COQ8A, aarF domain containing kinase 3 in Equus caballus

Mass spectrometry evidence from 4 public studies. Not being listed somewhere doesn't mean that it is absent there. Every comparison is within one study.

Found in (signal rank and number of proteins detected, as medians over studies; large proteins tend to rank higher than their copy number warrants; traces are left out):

right ventricle	rank 270 of 4600 (1 study)
right atrium	rank 710 of 3900 (2 studies, 220 to 1200)
left ventricle	rank 930 of 3600 (2 studies, 300 to 1500)
left atrium	rank 890 of 3100 (3 studies, 280 to 1000)
deep digital flexor tendon	rank 2700 of 3900 (1 study)
superficial digital flexor tendon	rank 3100 of 4600 (1 study)